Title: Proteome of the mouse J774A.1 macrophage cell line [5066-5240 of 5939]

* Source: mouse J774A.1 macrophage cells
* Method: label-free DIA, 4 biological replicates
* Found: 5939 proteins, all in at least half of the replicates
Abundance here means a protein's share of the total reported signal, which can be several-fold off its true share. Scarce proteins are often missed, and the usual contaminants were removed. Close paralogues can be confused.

OTU domain-containing protein 7B (Otud7b): 3.7 ppm; Pantothenate kinase 3 (Pank3): 3.7 ppm; NF-kappa-B inhibitor-interacting Ras-like protein 2 (Nkiras2): 3.7 ppm; Cell surface hyaluronidase (Cemip2): 3.7 ppm; Phosphatidylinositol-3,5-bisphosphate 3-phosphatase MTMR3 (Mtmr3): 3.7 ppm; GTP-binding protein 10 (Gtpbp10): 3.6 ppm; Exopolyphosphatase PRUNE1 (Prune1): 3.6 ppm; N-lysine methyltransferase SETD6 (Setd6): 3.6 ppm.
Histone lysine acetyltransferase CREBBP (Crebbp): 3.6 ppm; CST complex subunit STN1 (Stn1): 3.6 ppm; Small integral membrane protein 8 (Smim8): 3.6 ppm; Tudor domain-containing protein 7 (Tdrd7): 3.6 ppm; M-phase phosphoprotein 8 (Mphosph8): 3.6 ppm; Zinc finger MYM-type protein 2 (Zmym2): 3.6 ppm; DNA polymerase epsilon subunit 2 (Pole2): 3.6 ppm; Anaphase-promoting complex subunit 10 (Anapc10): 3.6 ppm.
Atypical kinase COQ8B, mitochondrial (Coq8b): 3.6 ppm; Pre-mRNA-processing factor 39 (Prpf39): 3.6 ppm; G protein-coupled receptor kinase 6 (Grk6): 3.6 ppm; Toll-like receptor 8 (Tlr8): 3.6 ppm; Ankyrin repeat and SOCS box protein 6 (Asb6): 3.6 ppm; Bifunctional apoptosis regulator (Bfar): 3.6 ppm; Serine/threonine-protein kinase 16 (Stk16): 3.6 ppm; Kelch domain-containing protein 10 (Klhdc10): 3.6 ppm.
Kidney mitochondrial carrier protein 1 (Slc25a30): 3.6 ppm; Polycomb group RING finger protein 2 (Pcgf2/Bmi1): 3.6 ppm; Tubulin--tyrosine ligase (Ttl): 3.5 ppm; Mitochondrial mRNA pseudouridine synthase Rpusd3 (Rpusd3): 3.5 ppm; Folliculin (Flcn): 3.5 ppm; Protein mono-ADP-ribosyltransferase PARP10 (Parp10): 3.5 ppm; F-box/LRR-repeat protein 20 (Fbxl20): 3.5 ppm; Trimethylguanosine synthase (Tgs1): 3.5 ppm.
SAM domain-containing protein SAMSN-1 (Samsn1): 3.5 ppm; Rho GTPase-activating protein 5 (Arhgap5): 3.5 ppm; ADP-ribose glycohydrolase OARD1 (Oard1): 3.5 ppm; tRNA pseudouridine(38/39) synthase (Pus3): 3.5 ppm; Ras-related protein R-Ras2 (Rras2): 3.5 ppm; Transducin-like enhancer protein 4 (Tle4): 3.5 ppm; T-cell surface glycoprotein CD5 (Cd5): 3.5 ppm; Bridging integrator 3 (Bin3): 3.5 ppm.
Phosphoinositide 3-kinase regulatory subunit 6 (Pik3r6): 3.5 ppm; BLOC-1-related complex subunit 6 (Borcs6): 3.4 ppm; Mitochondrial potassium channel ATP-binding subunit (Abcb8): 3.4 ppm; Oxysterol-binding protein-related protein 3 (Osbpl3): 3.4 ppm; DNA-binding protein Rfx5 (Rfx5): 3.4 ppm; Guanine nucleotide exchange protein SMCR8 (Smcr8): 3.4 ppm; Y+L amino acid transporter 2 (Slc7a6): 3.4 ppm; Galectin-8 (Lgals8): 3.4 ppm.
ARL14 effector protein (Arl14ep): 3.4 ppm; NAD(P)H oxidoreductase RTN4IP1, mitochondrial (Rtn4ip1): 3.4 ppm; Mitogen-activated protein kinase 9 (Mapk9): 3.4 ppm; PML-RARA-regulated adapter molecule 1 (Pram1): 3.4 ppm; Peptide chain release factor 1-like, mitochondrial (Mtrf1l): 3.4 ppm; Prostacyclin receptor (Ptgir): 3.4 ppm; Alpha-mannosidase 2C1 (Man2c1): 3.4 ppm; WD repeat domain phosphoinositide-interacting protein 3 (Wdr45b): 3.4 ppm.
Mitochondrial import inner membrane translocase subunit Tim9 (Timm9): 3.4 ppm; Histidine ammonia-lyase (Hal): 3.4 ppm; CCR4-NOT transcription complex subunit 6-like (Cnot6l): 3.4 ppm; F-box/LRR-repeat protein 15 (Fbxl15): 3.4 ppm; Signal-induced proliferation-associated 1-like protein 2 (Sipa1l2): 3.4 ppm; DNA topoisomerase 3-alpha (Top3a): 3.4 ppm; 5-formyltetrahydrofolate cyclo-ligase (Mthfs): 3.4 ppm; Centrosomal protein of 128 kDa (Cep128): 3.4 ppm.
PAX-interacting protein 1 (Paxip1): 3.4 ppm; Probable inactive tRNA-specific adenosine deaminase-like protein 3 (Adat3): 3.4 ppm; FIGNL1-interacting regulator of recombination and mitosis (Firrm): 3.4 ppm; Fasciculation and elongation protein zeta-2 (Fez2): 3.4 ppm; rRNA N(6)-adenosine-methyltransferase ZCCHC4 (Zcchc4): 3.4 ppm; Perilipin-2 (Plin2): 3.4 ppm; XIAP-associated factor 1 (Xaf1): 3.4 ppm; Trinucleotide repeat-containing gene 6B protein (Tnrc6b): 3.3 ppm.
tRNA-splicing endonuclease subunit Sen34 (Tsen34): 3.3 ppm; TAF5-like RNA polymerase II p300/CBP-associated factor-associated factor 65 kDa subunit 5L (Taf5l): 3.3 ppm; 6-pyruvoyl tetrahydrobiopterin synthase (Pts): 3.3 ppm; Chromodomain-helicase-DNA-binding protein 2 (Chd2): 3.3 ppm; Glomulin (Glmn): 3.3 ppm; Pituitary tumor-transforming gene 1 protein-interacting protein (Pttg1ip): 3.3 ppm; Protein C-mannosyl-transferase DPY19L1 (Dpy19l1): 3.3 ppm; Protein fem-1 homolog A-A (Fem1aa): 3.3 ppm.
E3 ubiquitin-protein ligase RNF135 (Rnf135): 3.3 ppm; Succinate dehydrogenase assembly factor 3, mitochondrial (Sdhaf3): 3.3 ppm; Dyslexia-associated protein KIAA0319-like protein (Kiaa0319l): 3.3 ppm; Phospholipid-transporting ATPase 11C (Atp11c): 3.3 ppm; Nuclear receptor subfamily 2 group C member 1 (Nr2c1): 3.3 ppm; Corrinoid adenosyltransferase MMAB (Mmab): 3.3 ppm; Phosphatidylinositol 3-kinase regulatory subunit beta (Pik3r2): 3.3 ppm; Peroxisome biogenesis factor 10 (Pex10): 3.3 ppm.
DNA-directed RNA polymerase III subunit RPC5 (Polr3e): 3.3 ppm; Guanylate-binding protein 3 (Gbp3): 3.3 ppm; Tripartite motif-containing protein 26 (Trim26): 3.3 ppm; BLOC-2 complex member HPS6 (Hps6): 3.3 ppm; Centromere protein I (Cenpi): 3.3 ppm; Ubiquitin-conjugating enzyme E2 variant 3 (Uevld): 3.3 ppm; Biogenesis of lysosome-related organelles complex 1 subunit 4 (Bloc1s4): 3.3 ppm; ATP-dependent RNA helicase DHX58 (Dhx58): 3.3 ppm.
Retinoblastoma-associated protein (Rb1): 3.3 ppm; Protein-tyrosine sulfotransferase 1 (Tpst1): 3.3 ppm; Ataxin-1-like (Atxn1l): 3.2 ppm; cAMP-dependent protein kinase type II-beta regulatory subunit (Prkar2b): 3.2 ppm; Transcription regulator protein BACH1 (Bach1): 3.2 ppm; Kinesin-like protein KIF14 (Kif14): 3.2 ppm; UDP-N-acetylglucosamine transferase subunit ALG14 (Alg14): 3.2 ppm; Oxysterol-binding protein-related protein 2 (Osbpl2): 3.2 ppm.
Sperm-associated antigen 5 (Spag5): 3.2 ppm; Phospholipid transfer protein C2CD2L (C2cd2l): 3.2 ppm; Sterol regulatory element-binding protein 2 (Srebf2): 3.2 ppm; Formin-1 (Fmn1): 3.2 ppm; Phosphomannomutase 1 (Pmm1): 3.2 ppm; Cartilage-associated protein (Crtap): 3.2 ppm; Protein Dr1 (Dr1): 3.2 ppm; ATP-binding cassette sub-family B member 10, mitochondrial (Abcb10): 3.2 ppm.
CAP-Gly domain-containing linker protein 2 (Clip2): 3.2 ppm; HAUS augmin-like complex subunit 8 (Haus8): 3.2 ppm; 1-acylglycerol-3-phosphate O-acyltransferase ABHD5 (Abhd5): 3.2 ppm; Terminal uridylyltransferase 7 (Tut7): 3.2 ppm; Membralin (Tmem259): 3.2 ppm; Ras and Rab interactor 2 (Rin2): 3.2 ppm; Soluble calcium-activated nucleotidase 1 (Cant1): 3.2 ppm; SH3 domain-binding glutamic acid-rich-like protein 2 (Sh3bgrl2): 3.2 ppm.
CCR4-NOT transcription complex subunit 7 (Cnot7): 3.2 ppm; Ankyrin repeat and SOCS box protein 3 (Asb3): 3.2 ppm; Phosphorylase b kinase regulatory subunit alpha, liver isoform (Phka2): 3.2 ppm; TGF-beta receptor type-1 (Tgfbr1): 3.1 ppm; Cytochrome c oxidase subunit 7A2, mitochondrial (Cox7a2): 3.1 ppm; E3 ubiquitin-protein ligase TRIM35 (Trim35): 3.1 ppm; Mediator of RNA polymerase II transcription subunit 13 (Med13): 3.1 ppm; General transcription factor IIH subunit 4 (Gtf2h4): 3.1 ppm.
Zinc finger HIT domain-containing protein 3 (Znhit3): 3.1 ppm; Proton-coupled zinc antiporter SLC30A9, mitochondrial (Slc30a9): 3.1 ppm; Patatin-like phospholipase domain-containing protein 7 (Pnpla7): 3.1 ppm; Zinc finger protein 281 (Znf281): 3.1 ppm; Protein kinase C alpha type (Prkca): 3.1 ppm; Liprin-beta-2 (Ppfibp2): 3.1 ppm; 2'-5'-oligoadenylate synthase-like protein 1 (Oasl1): 3.1 ppm; 2-(3-amino-3-carboxypropyl)histidine synthase subunit 1 (Dph1): 3.1 ppm.
Pseudouridylate synthase TRUB2, mitochondrial (Trub2): 3.1 ppm; CCR4-NOT transcription complex subunit 4 (Cnot4): 3.1 ppm; Ubiquitin-conjugating enzyme E2 R1 (Cdc34): 3.1 ppm; Glucose 1,6-bisphosphate synthase (Pgm2l1): 3.1 ppm; Kinesin-like protein KIF1C (Kif1c): 3.1 ppm; Nuclear exosome regulator NRDE2 (Nrde2): 3.1 ppm; Transmembrane protein 185B (Tmem185b): 3.1 ppm; Beta-1,3-galactosyltransferase 6 (B3galt6): 3.1 ppm.
Metabotropic glutamate receptor 1 (Grm1): 3.1 ppm; Geranylgeranyl transferase type-1 subunit beta (Pggt1b): 3.1 ppm; Glycylpeptide N-tetradecanoyltransferase 2 (Nmt2): 3.1 ppm; AN1-type zinc finger protein 1 (Zfand1): 3.1 ppm; RB1-inducible coiled-coil protein 1 (Rb1cc1): 3.1 ppm; Protein mono-ADP-ribosyltransferase PARP4 (Parp4): 3 ppm; Serine/threonine-protein kinase TAO2 (Taok2): 3 ppm; Mitochondrial coenzyme A diphosphatase NUDT8 (Nudt8): 3 ppm.
Ras and Rab interactor 3 (Rin3): 3 ppm; Transcription intermediary factor 1-alpha (Trim24): 3 ppm; Sorting nexin-11 (Snx11): 3 ppm; Protein FAM219B (Fam219b): 3 ppm; Phosphatidylinositol 4-phosphate 5-kinase type-1 gamma (Pip5k1c): 3 ppm; D-2-hydroxyglutarate dehydrogenase, mitochondrial (D2hgdh): 3 ppm; Mitochondrial ornithine transporter 1 (Slc25a15): 3 ppm; Nonsense-mediated mRNA decay factor SMG5 (Smg5): 3 ppm.
Probable tRNA(His) guanylyltransferase (Thg1l): 3 ppm; Macrophage immunometabolism regulator (Macir): 3 ppm; CREB-regulated transcription coactivator 3 (Crtc3): 3 ppm; Selenocysteine insertion sequence-binding protein 2-like (Secisbp2l): 3 ppm; GATOR2 complex protein MIOS (Mios): 3 ppm; ATP synthase subunit C lysine N-methyltransferase (Atpsckmt): 3 ppm; Syntaxin-binding protein 5 (Stxbp5): 3 ppm; Protein ecdysoneless homolog (Ecd): 3 ppm.
5-taurinomethyluridine-[tRNA] synthase subunit MTO1, mitochondrial (Mto1): 3 ppm; Protein phosphatase Slingshot homolog 3 (Ssh3): 3 ppm; C-type lectin domain family 4 member D (Clec4d): 3 ppm; EF-hand calcium-binding domain-containing protein 14 (Efcab14): 3 ppm; Motile sperm domain-containing protein 1 (Mospd1): 3 ppm; Chromodomain Y-like protein 2 (Cdyl2): 3 ppm; Protein Jade-1 (Jade1): 3 ppm.